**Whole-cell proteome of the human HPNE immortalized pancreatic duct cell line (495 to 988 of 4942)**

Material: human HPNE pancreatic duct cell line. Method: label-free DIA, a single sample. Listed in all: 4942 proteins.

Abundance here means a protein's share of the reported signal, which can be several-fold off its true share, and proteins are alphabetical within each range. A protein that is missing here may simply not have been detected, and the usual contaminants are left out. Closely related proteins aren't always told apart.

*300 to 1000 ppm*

| gene name | description |
| --- | --- |
| ARF4 | ADP-ribosylation factor 4 |
| BSG | Basigin |
| CAV1 | Caveolin-1 |
| CDC42 | Cell division control protein 42 homolog |
| COL1A2 | Collagen alpha-2(I) chain |
| EIF2S1 | Eukaryotic translation initiation factor 2 subunit 1 |
| NAA15 | N-alpha-acetyltransferase 15, NatA auxiliary subunit |
| NAP1L4 | Nucleosome assembly protein 1-like 4 |
| PPP1R12A | Protein phosphatase 1 regulatory subunit 12A |
| PPP2CB | Serine/threonine-protein phosphatase 2A catalytic subunit beta isoform |
| RSL1D1 | Ribosomal L1 domain-containing protein 1 |
| RTCB | RNA-splicing ligase RtcB homolog |
| RUVBL1 | RuvB-like 1 |
| TRIM25 | E3 ubiquitin/ISG15 ligase TRIM25 |

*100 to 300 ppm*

| gene | protein name |
| --- | --- |
| ABCE1 | ATP-binding cassette sub-family E member 1 |
| ABCF1 | ATP-binding cassette sub-family F member 1 |
| ABCF2 | ATP-binding cassette sub-family F member 2 |
| ABHD14B | Putative protein-lysine deacylase ABHD14B |
| ACADVL | Very long-chain specific acyl-CoA dehydrogenase, mitochondrial |
| ACAT1 | Acetyl-CoA acetyltransferase, mitochondrial |
| ACAT2 | Acetyl-CoA acetyltransferase, cytosolic |
| ACIN1 | Apoptotic chromatin condensation inducer in the nucleus |
| ACO1 | Cytoplasmic aconitate hydratase |
| ACO2 | Aconitate hydratase, mitochondrial |
| ACOT7 | Cytosolic acyl coenzyme A thioester hydrolase |
| ACSL3 | Fatty acid CoA ligase Acsl3 |
| ACTR1A | Alpha-centractin |
| ADAR | Double-stranded RNA-specific adenosine deaminase |
| ADH5 | Alcohol dehydrogenase class-3 |
| ADSL | Adenylosuccinate lyase |
| ADSS2 | Adenylosuccinate synthetase isozyme 2 |
| AHCYL1 | S-adenosylhomocysteine hydrolase-like protein 1 |
| AIMP1 | Aminoacyl tRNA synthase complex-interacting multifunctional protein 1 |
| AK2 | Adenylate kinase 2, mitochondrial |
| AKR1C1 | Aldo-keto reductase family 1 member C1 |
| ALCAM | CD166 antigen |
| ALDH2 | Aldehyde dehydrogenase, mitochondrial |
| ALDH6A1 | Methylmalonate-semialdehyde/malonate-semialdehyde dehydrogenase [acylating], mitochondrial |
| ALDH7A1 | Alpha-aminoadipic semialdehyde dehydrogenase |
| ALDH9A1 | 4-trimethylaminobutyraldehyde dehydrogenase |
| ALDOC | Fructose-bisphosphate aldolase C |
| ANP32B | Acidic leucine-rich nuclear phosphoprotein 32 family member B |
| ANXA11 | Annexin A11 |
| ANXA7 | Annexin A7 |
| AP1G1 | AP-1 complex subunit gamma-1 |
| AP2A1 | AP-2 complex subunit alpha-1 |
| AP2M1 | AP-2 complex subunit mu |
| AP3B1 | AP-3 complex subunit beta-1 |
| AP3D1 | AP-3 complex subunit delta-1 |
| APEX1 | DNA repair nuclease/redox regulator APEX1 |
| APMAP | Adipocyte plasma membrane-associated protein |
| ARF3 | ADP-ribosylation factor 3 |
| ARHGAP1 | Rho GTPase-activating protein 1 |
| ARPC1A | Actin-related protein 2/3 complex subunit 1A |
| ARPC3 | Actin-related protein 2/3 complex subunit 3 |
| ARPC5 | Actin-related protein 2/3 complex subunit 5 |
| ATAD3A | ATPase family AAA domain-containing protein 3A |
| ATL3 | Atlastin-3 |
| ATP2B4 | Plasma membrane calcium-transporting ATPase 4 |
| ATP5PO | ATP synthase peripheral stalk subunit OSCP, mitochondrial |
| ATP6V1A | V-type proton ATPase catalytic subunit A |
| ATP6V1B2 | V-type proton ATPase subunit B, brain isoform |
| ATXN2L | Ataxin-2-like protein |
| BAG3 | BAG family molecular chaperone regulator 3 |
| BASP1 | Brain acid soluble protein 1 |
| BCAP31 | B-cell receptor-associated protein 31 |
| BCLAF1 | Bcl-2-associated transcription factor 1 |
| BLVRB | Flavin reductase (NADPH) |
| BOLA2 | BolA-like protein 2 |
| BRIX1 | Ribosome biogenesis protein BRX1 homolog |
| BTF3 | Transcription factor BTF3 |
| BUB3 | Mitotic checkpoint protein BUB3 |
| BZW1 | eIF5-mimic protein 2 |
| BZW2 | eIF5-mimic protein 1 |
| CACYBP | Calcyclin-binding protein |
| CAPN1 | Calpain-1 catalytic subunit |
| CAPNS1 | Calpain small subunit 1 |
| CAPZA2 | F-actin-capping protein subunit alpha-2 |
| CARS1 | Cysteine--tRNA ligase, cytoplasmic |
| CBX3 | Chromobox protein homolog 3 |
| CCAR2 | Cell cycle and apoptosis regulator protein 2 |
| CD151 | CD151 antigen |
| CD59 | CD59 glycoprotein |
| CD63 | CD63 antigen |
| CDC37 | Hsp90 co-chaperone Cdc37 |
| CDC5L | Cell division cycle 5-like protein |
| CDK1 | Cyclin-dependent kinase 1 |
| CDV3 | Protein CDV3 homolog |
| CHD4 | Chromodomain-helicase-DNA-binding protein 4 |
| CHORDC1 | Cysteine and histidine-rich domain-containing protein 1 |
| CKAP5 | Cytoskeleton-associated protein 5 |
| CLINT1 | Clathrin interactor 1 |
| CNDP2 | Cytosolic non-specific dipeptidase |
| CNN2 | Calponin-2 |
| CNN3 | Calponin-3 |
| CNP | 2',3'-cyclic-nucleotide 3'-phosphodiesterase |
| CNPY2 | Protein canopy homolog 2 |
| COL3A1 | Collagen alpha-1(III) chain |
| COL6A3 | Collagen alpha-3(VI) chain |
| COLGALT1 | Procollagen galactosyltransferase 1 |
| COMT | Catechol O-methyltransferase |
| COPS2 | COP9 signalosome complex subunit 2 |
| COPS4 | COP9 signalosome complex subunit 4 |
| CORO1B | Coronin-1B |
| COTL1 | Coactosin-like protein |
| COX4I1 | Cytochrome c oxidase subunit 4 isoform 1, mitochondrial |
| COX5A | Cytochrome c oxidase subunit 5A, mitochondrial |
| COX6B1 | Cytochrome c oxidase subunit 6B1 |
| CPNE3 | Copine-3 |
| CSNK2A1 | Casein kinase II subunit alpha |
| CSPG4 | Chondroitin sulfate proteoglycan 4 |
| CSTB | Cystatin-B |
| CTNND1 | Catenin delta-1 |
| CTSB | Cathepsin B |
| CUL2 | Cullin-2 |
| CUL4B | Cullin-4B |
| CXorf38 | Uncharacterized protein CXorf38 |
| CYCS | Cytochrome c |
| CYFIP1 | Cytoplasmic FMR1-interacting protein 1 |
| DBI | Acyl-CoA-binding protein |
| DCTN1 | Dynactin subunit 1 |
| DCTN2 | Dynactin subunit 2 |
| DDT | D-dopachrome decarboxylase |
| DDX18 | ATP-dependent RNA helicase DDX18 |
| DDX42 | ATP-dependent RNA helicase DDX42 |
| DDX6 | Probable ATP-dependent RNA helicase DDX6 |
| DKC1 | H/ACA ribonucleoprotein complex subunit DKC1 |
| DLD | Dihydrolipoyl dehydrogenase, mitochondrial |
| DLST | Dihydrolipoyllysine-residue succinyltransferase component of 2-oxoglutarate dehydrogenase complex, mitochondrial |
| DNAJB11 | DnaJ homolog subfamily B member 11 |
| DNAJC7 | DnaJ homolog subfamily C member 7 |
| DNM1L | Dynamin-1-like protein |
| DPYSL3 | Dihydropyrimidinase-related protein 3 |
| DTYMK | Thymidylate kinase |
| DUT | Deoxyuridine 5'-triphosphate nucleotidohydrolase, mitochondrial |
| DYNC1I2 | Cytoplasmic dynein 1 intermediate chain 2 |
| ECHS1 | Enoyl-CoA hydratase, mitochondrial |
| EEA1 | Early endosome antigen 1 |
| EHD1 | EH domain-containing protein 1 |
| EIF1B | Eukaryotic translation initiation factor 1b |
| EIF2A | Eukaryotic translation initiation factor 2A |
| EIF2B1 | Translation initiation factor eIF2B subunit alpha |
| EIF2S2 | Eukaryotic translation initiation factor 2 subunit 2 |
| EIF3D | Eukaryotic translation initiation factor 3 subunit D |
| EIF3E | Eukaryotic translation initiation factor 3 subunit E |
| EIF3F | Eukaryotic translation initiation factor 3 subunit F |
| EIF3G | Eukaryotic translation initiation factor 3 subunit G |
| EIF3H | Eukaryotic translation initiation factor 3 subunit H |
| EIF3M | Eukaryotic translation initiation factor 3 subunit M |
| EIF4B | Eukaryotic translation initiation factor 4B |
| EIF4G2 | Eukaryotic translation initiation factor 4 gamma 2 |
| EIF5B | Eukaryotic translation initiation factor 5B |
| EIF6 | Eukaryotic translation initiation factor 6 |
| ELAVL1 | ELAV-like protein 1 |
| ELOC | Elongin-C |
| EPB41L1 | Band 4.1-like protein 1 |
| EPB41L2 | Band 4.1-like protein 2 |
| ERH | Enhancer of rudimentary homolog |
| ERLIN1 | Erlin-1 |
| ERP29 | Endoplasmic reticulum resident protein 29 |
| ERP44 | Endoplasmic reticulum resident protein 44 |
| ESD | S-formylglutathione hydrolase |
| ESYT1 | Extended synaptotagmin-1 |
| ETFA | Electron transfer flavoprotein subunit alpha, mitochondrial |
| ETFB | Electron transfer flavoprotein subunit beta |
| FABP5 | Fatty acid-binding protein 5 |
| FAM120A | Constitutive coactivator of PPAR-gamma-like protein 1 |
| FARSA | Phenylalanine--tRNA ligase alpha subunit |
| FARSB | Phenylalanine--tRNA ligase beta subunit |
| FBL | rRNA 2'-O-methyltransferase fibrillarin |
| FDFT1 | Squalene synthase |
| FDPS | Farnesyl pyrophosphate synthase |
| FEN1 | Flap endonuclease 1 |
| FERMT2 | Fermitin family homolog 2 |
| FH | Fumarate hydratase, mitochondrial |
| FKBP1A | Peptidyl-prolyl cis-trans isomerase FKBP1A |
| FKBP3 | Peptidyl-prolyl cis-trans isomerase FKBP3 |
| FLII | Protein flightless-1 homolog |
| FN1 | Fibronectin |
| FTH1 | Ferritin heavy chain |
| FUBP3 | Far upstream element-binding protein 3 |
| FUS | RNA-binding protein FUS |
| FXR1 | RNA-binding protein FXR1 |
| G3BP2 | Ras GTPase-activating protein-binding protein 2 |
| GALNT2 | Polypeptide N-acetylgalactosaminyltransferase 2 |
| GAPVD1 | GTPase-activating protein and VPS9 domain-containing protein 1 |
| GBE1 | 1,4-alpha-glucan-branching enzyme |
| GBP1 | Guanylate-binding protein 1 |
| GFPT1 | Glutamine--fructose-6-phosphate aminotransferase [isomerizing] 1 |
| GLG1 | Golgi apparatus protein 1 |
| GLRX3 | Glutaredoxin-3 |
| GLS | Glutaminase kidney isoform, mitochondrial |
| GLUD1 | Glutamate dehydrogenase 1, mitochondrial |
| GMPS | GMP synthase [glutamine-hydrolyzing] |
| GNG12 | Guanine nucleotide-binding protein G(I)/G(S)/G(O) subunit gamma-12 |
| GNPDA1 | Glucosamine-6-phosphate deaminase 1 |
| GPD2 | Glycerol-3-phosphate dehydrogenase, mitochondrial |
| GPS1 | COP9 signalosome complex subunit 1 |
| GRSF1 | G-rich sequence factor 1 |
| GSN | Gelsolin |
| GSPT1 | Eukaryotic peptide chain release factor GTP-binding subunit ERF3A |
| GSR | Glutathione reductase, mitochondrial |
| GTF2I | General transcription factor II-I |
| GTPBP4 | GTP-binding protein 4 |
| H2AZ1 | Histone H2A.Z |
| HADH | Hydroxyacyl-coenzyme A dehydrogenase, mitochondrial |
| HADHB | Trifunctional enzyme subunit beta, mitochondrial |
| HDAC2 | Histone deacetylase 2 |
| HEATR1 | HEAT repeat-containing protein 1 |
| HEXB | Beta-hexosaminidase subunit beta |
| HINT1 | Adenosine 5'-monophosphoramidase HINT1 |
| HLA-A | HLA class I histocompatibility antigen, A alpha chain |
| HLA-C | HLA class I histocompatibility antigen, C alpha chain |
| HM13 | Signal peptide peptidase |
| HMGB2 | High mobility group protein B2 |
| HMGCS1 | Hydroxymethylglutaryl-CoA synthase, cytoplasmic |
| HNRNPAB | Heterogeneous nuclear ribonucleoprotein A/B |
| HNRNPH3 | Heterogeneous nuclear ribonucleoprotein H3 |
| HNRNPUL1 | Heterogeneous nuclear ribonucleoprotein U-like protein 1 |
| HNRNPUL2 | Heterogeneous nuclear ribonucleoprotein U-like protein 2 |
| HPRT1 | Hypoxanthine-guanine phosphoribosyltransferase |
| HSD17B10 | 3-hydroxyacyl-CoA dehydrogenase type-2 |
| HSD17B12 | Very-long-chain 3-oxoacyl-CoA reductase |
| HSD17B4 | Peroxisomal multifunctional enzyme type 2 |
| HUWE1 | E3 ubiquitin-protein ligase HUWE1 |
| IARS2 | Isoleucine--tRNA ligase, mitochondrial |
| IDH1 | Isocitrate dehydrogenase [NADP] cytoplasmic |
| IDI1 | Isopentenyl-diphosphate Delta-isomerase 1 |
| IFI16 | Gamma-interferon-inducible protein 16 |
| IFITM3 | Interferon-induced transmembrane protein 3 |
| IGF2BP1 | Insulin-like growth factor 2 mRNA-binding protein 1 |
| IGF2BP3 | Insulin-like growth factor 2 mRNA-binding protein 3 |
| IGF2R | Cation-independent mannose-6-phosphate receptor |
| ILF2 | Interleukin enhancer-binding factor 2 |
| ILK | Scaffold protein ILK |
| ITGA3 | Integrin alpha-3 |
| ITGAV | Integrin alpha-V |
| ITPR3 | Inositol 1,4,5-trisphosphate-gated calcium channel ITPR3 |
| KLC1 | Kinesin light chain 1 |
| KPNA2 | Importin subunit alpha-1 |
| KYNU | Kynureninase |
| LAMC1 | Laminin subunit gamma-1 |
| LAMP1 | Lysosome-associated membrane glycoprotein 1 |
| LARP1 | La-related protein 1 |
| LARS1 | Leucine--tRNA ligase, cytoplasmic |
| LETM1 | Mitochondrial proton/calcium exchanger protein |
| LGALS3 | Galectin-3 |
| LGALS3BP | Galectin-3-binding protein |
| LMAN2 | Vesicular integral-membrane protein VIP36 |
| LRP1 | Prolow-density lipoprotein receptor-related protein 1 |
| LRRC15 | Leucine-rich repeat-containing protein 15 |
| LRRFIP1 | Leucine-rich repeat flightless-interacting protein 1 |
| LUC7L2 | Putative RNA-binding protein Luc7-like 2 |
| M6PR | Cation-dependent mannose-6-phosphate receptor |
| MACF1 | Microtubule-actin cross-linking factor 1, isoforms 1/2/3/4/5 |
| MACROH2A1 | Core histone macro-H2A.1 |
| MAGOH | Protein mago nashi homolog |
| MAPK1 | Mitogen-activated protein kinase 1 |
| MARS1 | Methionine--tRNA ligase, cytoplasmic |
| MCAM | Cell surface glycoprotein MUC18 |
| MCM2 | DNA replication licensing factor MCM2 |
| MCM3 | DNA replication licensing factor MCM3 |
| MCM4 | DNA replication licensing factor MCM4 |
| MCM5 | DNA replication licensing factor MCM5 |
| MCM6 | DNA replication licensing factor MCM6 |
| MCM7 | DNA replication licensing factor MCM7 |
| MGST1 | Microsomal glutathione S-transferase 1 |
| MKI67 | Proliferation marker protein Ki-67 |
| MRPL17 | Large ribosomal subunit protein bL17m |
| MSH6 | DNA mismatch repair protein Msh6 |
| MT-CO2 | Cytochrome c oxidase subunit 2 |
| MT2A | Metallothionein-2 |
| MTAP | S-methyl-5'-thioadenosine phosphorylase |
| MTCH2 | Mitochondrial carrier homolog 2 |
| MTDH | Protein LYRIC |
| MTPN | Myotrophin |
| MTREX | Exosome RNA helicase MTR4 |
| MYBBP1A | Myb-binding protein 1A |
| MYDGF | Myeloid-derived growth factor |
| MYO1B | Unconventional myosin-Ib |
| MYO1C | Unconventional myosin-Ic |
| NAA10 | N-alpha-acetyltransferase 10 |
| NAMPT | Nicotinamide phosphoribosyltransferase |
| NAP1L1 | Nucleosome assembly protein 1-like 1 |
| NAPA | Alpha-soluble NSF attachment protein |
| NAT10 | RNA cytidine acetyltransferase |
| NCAPD2 | Condensin complex subunit 1 |
| NCKAP1 | Nck-associated protein 1 |
| NDUFS2 | NADH dehydrogenase [ubiquinone] iron-sulfur protein 2, mitochondrial |
| NIBAN2 | Protein Niban 2 |
| NMT1 | Glycylpeptide N-tetradecanoyltransferase 1 |
| NNMT | Nicotinamide N-methyltransferase |
| NOLC1 | Nucleolar and coiled-body phosphoprotein 1 |
| NOMO2 | BOS complex subunit NOMO2 |
| NOP56 | Nucleolar protein 56 |
| NOP58 | Nucleolar protein 58 |
| NRDC | Nardilysin |
| NSUN2 | RNA cytosine C(5)-methyltransferase NSUN2 |
| NT5E | 5'-nucleotidase |
| NUCB1 | Nucleobindin-1 |
| NUCB2 | Nucleobindin-2 |
| NUP155 | Nuclear pore complex protein Nup155 |
| NUP205 | Nuclear pore complex protein Nup205 |
| NUP93 | Nuclear pore complex protein Nup93 |
| NUP98 | Nuclear pore complex protein Nup98-Nup96 |
| NUTF2 | Nuclear transport factor 2 |
| OAT | Ornithine aminotransferase, mitochondrial |
| OLA1 | Obg-like ATPase 1 |
| OTUB1 | Ubiquitin thioesterase OTUB1 |
| P3H1 | Prolyl 3-hydroxylase 1 |
| P4HA1 | Prolyl 4-hydroxylase subunit alpha-1 |
| PABPC4 | Polyadenylate-binding protein 4 |
| PABPN1 | Polyadenylate-binding protein 2 |
| PAFAH1B1 | Platelet-activating factor acetylhydrolase IB subunit beta |
| PAK2 | Serine/threonine-protein kinase PAK 2 |
| PALLD | Palladin |
| PAPSS2 | Bifunctional 3'-phosphoadenosine 5'-phosphosulfate synthase 2 |
| PARVA | Alpha-parvin |
| PCBP2 | Poly(rC)-binding protein 2 |
| PDAP1 | 28 kDa heat- and acid-stable phosphoprotein |
| PDCD11 | Protein RRP5 homolog |
| PDCD5 | Programmed cell death protein 5 |
| PDCD6 | Programmed cell death protein 6 |
| PDHA1 | Pyruvate dehydrogenase E1 component subunit alpha, somatic form, mitochondrial |
| PDLIM1 | PDZ and LIM domain protein 1 |
| PDLIM5 | PDZ and LIM domain protein 5 |
| PFAS | Phosphoribosylformylglycinamidine synthase |
| PFKM | ATP-dependent 6-phosphofructokinase, muscle type |
| PGM2 | Phosphopentomutase |
| PGM3 | Phosphoacetylglucosamine mutase |
| PGRMC1 | Membrane-associated progesterone receptor component 1 |
| PHGDH | D-3-phosphoglycerate dehydrogenase |
| PICALM | Phosphatidylinositol-binding clathrin assembly protein |
| PLOD1 | Procollagen-lysine,2-oxoglutarate 5-dioxygenase 1 |
| PLOD2 | Procollagen-lysine,2-oxoglutarate 5-dioxygenase 2 |
| PLOD3 | Multifunctional procollagen lysine hydroxylase and glycosyltransferase LH3 |
| PML | Protein PML |
| POFUT1 | GDP-fucose protein O-fucosyltransferase 1 |
| PPM1G | Protein phosphatase 1G |
| PPME1 | Protein phosphatase methylesterase 1 |
| PRDX2 | Peroxiredoxin-2 |
| PRDX4 | Peroxiredoxin-4 |
| PRDX5 | Peroxiredoxin-5, mitochondrial |
| PRMT1 | Protein arginine N-methyltransferase 1 |
| PRMT5 | Protein arginine N-methyltransferase 5 |
| PSAP | Prosaposin |
| PSAT1 | Phosphoserine aminotransferase |
| PSMA4 | Proteasome subunit alpha type-4 |
| PSMB3 | Proteasome subunit beta type-3 |
| PSMB4 | Proteasome subunit beta type-4 |
| PSMB6 | Proteasome subunit beta type-6 |
| PSMB7 | Proteasome subunit beta type-7 |
| PSMC1 | 26S proteasome regulatory subunit 4 |
| PSMC3 | 26S proteasome regulatory subunit 6A |
| PSMC4 | 26S proteasome regulatory subunit 6B |
| PSMC6 | 26S proteasome regulatory subunit 10B |
| PSMD12 | 26S proteasome non-ATPase regulatory subunit 12 |
| PSMD7 | 26S proteasome non-ATPase regulatory subunit 7 |
| PSMD8 | 26S proteasome non-ATPase regulatory subunit 8 |
| PSME2 | Proteasome activator complex subunit 2 |
| PTK7 | Inactive tyrosine-protein kinase 7 |
| PTMS | Parathymosin |
| PTPN1 | Tyrosine-protein phosphatase non-receptor type 1 |
| PUF60 | Poly(U)-binding-splicing factor PUF60 |
| PYGB | Glycogen phosphorylase, brain form |
| RAB10 | Ras-related protein Rab-10 |
| RAD23B | UV excision repair protein RAD23 homolog B |
| RAD50 | DNA repair protein RAD50 |
| RALY | RNA-binding protein Raly |
| RANGAP1 | Ran GTPase-activating protein 1 |
| RAP1B | Ras-related protein Rap-1b |
| RBBP4 | Histone-binding protein RBBP4 |
| RBM12 | RNA-binding protein 12 |
| RBM14 | RNA-binding protein 14 |
| RBM8A | RNA-binding protein 8A |
| RCC1 | Regulator of chromosome condensation |
| RCC2 | Protein RCC2 |
| RCN3 | Reticulocalbin-3 |
| RDX | Radixin |
| REEP5 | Receptor expression-enhancing protein 5 |
| RNF213 | E3 ubiquitin-protein ligase RNF213 |
| RNH1 | Ribonuclease inhibitor |
| RNPEP | Aminopeptidase B |
| RPL35 | Large ribosomal subunit protein uL29 |
| RPL38 | Large ribosomal subunit protein eL38 |
| RPS26 | Small ribosomal subunit protein eS26 |
| RPS29 | Small ribosomal subunit protein uS14 |
| RRM1 | Ribonucleoside-diphosphate reductase large subunit |
| RRP12 | RRP12-like protein |
| S100A10 | Protein S100-A10 |
| SAE1 | SUMO-activating enzyme subunit 1 |
| SAFB | Scaffold attachment factor B1 |
| SAR1A | Small COPII coat GTPase SAR1A |
| SARS1 | Serine--tRNA ligase, cytoplasmic |
| SART3 | Spliceosome associated factor 3, U4/U6 recycling protein |
| SBDS | Ribosome maturation protein SBDS |
| SCRN1 | Secernin-1 |
| SDHA | Succinate dehydrogenase [ubiquinone] flavoprotein subunit, mitochondrial |
| SEC13 | Protein SEC13 homolog |
| SEC23A | Protein transport protein Sec23A |
| SEC24C | Protein transport protein Sec24C |
| SEC61A1 | Protein transport protein Sec61 subunit alpha isoform 1 |
| SEC61B | Protein transport protein Sec61 subunit beta |
| SEPTIN11 | Septin-11 |
| SEPTIN9 | Septin-9 |
| SERPINB2 | Plasminogen activator inhibitor 2 |
| SERPINE1 | Plasminogen activator inhibitor 1 |
| SF3A1 | Splicing factor 3A subunit 1 |
| SF3A3 | Splicing factor 3A subunit 3 |
| SFXN1 | Sideroflexin-1 |
| SH3BGRL3 | SH3 domain-binding glutamic acid-rich-like protein 3 |
| SKP1 | S-phase kinase-associated protein 1 |
| SLC25A24 | Mitochondrial adenyl nucleotide antiporter SLC25A24 |
| SLC25A5 | ADP/ATP translocase 2 |
| SLC3A2 | Amino acid transporter heavy chain SLC3A2 |
| SMARCA5 | SWI/SNF-related matrix-associated actin-dependent regulator of chromatin subfamily A member 5 |
| SMC2 | Structural maintenance of chromosomes protein 2 |
| SMC4 | Structural maintenance of chromosomes protein 4 |
| SMU1 | WD40 repeat-containing protein SMU1 |
| SNRNP70 | U1 small nuclear ribonucleoprotein 70 kDa |
| SNRPA | U1 small nuclear ribonucleoprotein A |
| SNRPD1 | Small nuclear ribonucleoprotein Sm D1 |
| SNRPD3 | Small nuclear ribonucleoprotein Sm D3 |
| SNX3 | Sorting nexin-3 |
| SPATS2L | SPATS2-like protein |
| SPCS2 | Signal peptidase complex subunit 2 |
| SRM | Spermidine synthase |
| SRP14 | Signal recognition particle 14 kDa protein |
| SRP68 | Signal recognition particle subunit SRP68 |
| SRP72 | Signal recognition particle subunit SRP72 |
| SRP9 | Signal recognition particle 9 kDa protein |
| SRPRA | Signal recognition particle receptor subunit alpha |
| SRPRB | Signal recognition particle receptor subunit beta |
| SRSF2 | Serine/arginine-rich splicing factor 2 |
| SRSF3 | Serine/arginine-rich splicing factor 3 |
| SRSF6 | Serine/arginine-rich splicing factor 6 |
| SSBP1 | Single-stranded DNA-binding protein, mitochondrial |
| SSR4 | Translocon-associated protein subunit delta |
| SSRP1 | FACT complex subunit SSRP1 |
| STT3A | Dolichyl-diphosphooligosaccharide--protein glycosyltransferase subunit STT3A |
| SUB1 | Activated RNA polymerase II transcriptional coactivator p15 |
| SUGT1 | Protein SGT1 homolog |
| TBCA | Tubulin-specific chaperone A |
| TCOF1 | Treacle protein |
| TGFBI | Transforming growth factor-beta-induced protein ig-h3 |
| THRAP3 | Thyroid hormone receptor-associated protein 3 |
| TIAL1 | Nucleolysin TIAR |
| TIPRL | TIP41-like protein |
| TM9SF3 | Transmembrane 9 superfamily member 3 |
| TMED10 | Transmembrane emp24 domain-containing protein 10 |
| TMED2 | Transmembrane emp24 domain-containing protein 2 |
| TMED7 | Transmembrane emp24 domain-containing protein 7 |
| TMED9 | Transmembrane emp24 domain-containing protein 9 |
| TMEM43 | Transmembrane protein 43 |
| TMEM63A | Mechanosensitive cation channel TMEM63A |
| TMPO | Lamina-associated polypeptide 2, isoform alpha |
| TMX1 | Thioredoxin-related transmembrane protein 1 |
| TMX3 | Protein disulfide-isomerase TMX3 |
| TNPO1 | Transportin-1 |
| TOMM70 | Mitochondrial import receptor subunit TOM70 |
| TOP1 | DNA topoisomerase 1 |
| TOP2A | DNA topoisomerase 2-alpha |
| TPD52L2 | Tumor protein D54 |
| TPM3 | Tropomyosin alpha-3 chain |
| TPP2 | Tripeptidyl-peptidase 2 |
| TRA2B | Transformer-2 protein homolog beta |
| TRAP1 | Heat shock protein 75 kDa, mitochondrial |
| TRIO | Triple functional domain protein |
| TRIP13 | Pachytene checkpoint protein 2 homolog |
| TWF1 | Twinfilin-1 |
| TWF2 | Twinfilin-2 |
| TXLNA | Alpha-taxilin |
| U2SURP | U2 snRNP-associated SURP motif-containing protein |
| UAP1 | UDP-N-acetylhexosamine pyrophosphorylase |
| UBA6 | Ubiquitin-like modifier-activating enzyme 6 |
| UBAP2L | Ubiquitin-associated protein 2-like |
| UBE2I | SUMO-conjugating enzyme UBC9 |
| UBE2L3 | Ubiquitin-conjugating enzyme E2 L3 |
| UBE2M | NEDD8-conjugating enzyme Ubc12 |
| UBE2V2 | Ubiquitin-conjugating enzyme E2 variant 2 |
| UBR4 | E3 ubiquitin-protein ligase UBR4 |
| UGDH | UDP-glucose 6-dehydrogenase |
| UGP2 | UTP--glucose-1-phosphate uridylyltransferase |
| UPF1 | Regulator of nonsense transcripts 1 |
| UQCRC1 | Cytochrome b-c1 complex subunit 1, mitochondrial |
| UQCRC2 | Cytochrome b-c1 complex subunit 2, mitochondrial |
| USO1 | General vesicular transport factor p115 |
| USP14 | Ubiquitin carboxyl-terminal hydrolase 14 |
| VDAC3 | Non-selective voltage-gated ion channel VDAC3 |
| VPS29 | Vacuolar protein sorting-associated protein 29 |
| VPS35 | Vacuolar protein sorting-associated protein 35 |
| WARS1 | Tryptophan--tRNA ligase, cytoplasmic |
| YKT6 | Synaptobrevin homolog YKT6 |
| ZMPSTE24 | CAAX prenyl protease 1 homolog |